Equus caballus PRPF31 U4/U6 small nuclear ribonucleoprotein Prp31 [F6T5B7]

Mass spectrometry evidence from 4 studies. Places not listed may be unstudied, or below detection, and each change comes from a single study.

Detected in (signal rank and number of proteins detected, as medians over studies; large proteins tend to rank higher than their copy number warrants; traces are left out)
* endometrium	#1300 of 2000 (1 study)
* articular cartilage	#1600 of 3000 (1 study)
* myofibroblasts	#1700 of 3200 (1 study)
* superficial digital flexor tendon	#3000 of 4600 (1 study)